# STT4 (1-phosphatidylinositol 4-kinase) in Candida albicans [A0A1D8PTE0]

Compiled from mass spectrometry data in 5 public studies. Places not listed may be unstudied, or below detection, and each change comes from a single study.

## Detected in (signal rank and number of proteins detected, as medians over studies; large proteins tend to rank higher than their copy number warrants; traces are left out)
* cultured cells  no. 1200 of 3600 (3 studies, 390 to 1600)
* bone marrow-derived macrophages (Mus musculus with Candida albicans)  no. 4400 of 9300 (1 study)

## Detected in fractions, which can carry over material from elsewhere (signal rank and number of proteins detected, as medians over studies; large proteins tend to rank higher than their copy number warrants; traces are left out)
* cultured cells, mitochondria  no. 220 of 2000 (1 study)